RpL23-A (Large ribosomal subunit protein uL14) in Aedes aegypti

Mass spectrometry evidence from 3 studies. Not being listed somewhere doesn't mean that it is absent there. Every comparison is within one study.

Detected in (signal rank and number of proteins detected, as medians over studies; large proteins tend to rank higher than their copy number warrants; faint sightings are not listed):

  Aag-2 cells (Aedes aegypti with Chikungunya virus)  #84 of 1300 (1 study)
  Aag-2 cells  #120 of 1400 (1 study)
  midgut  #270 of 2900 (1 study)
  testis (Aedes aegypti with Wolbachia pipientis)  #800 of 2400 (1 study)
  embryo (Aedes aegypti with Wolbachia pipientis)  #550 of 1000 (1 study)